Gallus gallus Uncharacterized protein (LAD1)

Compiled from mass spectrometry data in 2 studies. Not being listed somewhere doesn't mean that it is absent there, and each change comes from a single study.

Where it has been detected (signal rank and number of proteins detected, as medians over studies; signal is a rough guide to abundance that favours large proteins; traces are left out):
liver [rank 3600 of 5300 (1 study)]

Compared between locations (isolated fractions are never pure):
migrasomes (collagen) vs cell body, in Gallus gallus embryo cells: 3.5x lower (n=3)
migrasomes (trypsin) vs cell body, in Gallus gallus embryo cells: 2.9x lower (n=2)